== TG O-20:1_16:0_18:1 ==

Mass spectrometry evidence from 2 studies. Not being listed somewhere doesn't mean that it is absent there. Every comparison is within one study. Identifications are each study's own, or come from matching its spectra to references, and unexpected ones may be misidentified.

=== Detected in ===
• liver (Mus musculus) [1 study]
• liver tumor (Mus musculus) [1 study]

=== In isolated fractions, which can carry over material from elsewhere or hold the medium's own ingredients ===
• skeletal muscle, mitochondria (Mus musculus) [1 study]